Title: LOC547792, Aspartate aminotransferase in Glycine max [A0A0R0FQN0]

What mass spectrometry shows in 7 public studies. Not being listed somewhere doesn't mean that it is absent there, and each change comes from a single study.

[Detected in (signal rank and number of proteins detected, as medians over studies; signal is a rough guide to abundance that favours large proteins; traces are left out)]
* root  no. 280 of 5500 (1 study)
* leaf  no. 190 of 1800 (4 studies, 160 to 460)
* leaf (Glycine max with Tetranychus urticae)  no. 160 of 840 (1 study)
* radicle  no. 390 of 3100 (1 study)
* alternative protein food  no. 500 of 4300 (1 study)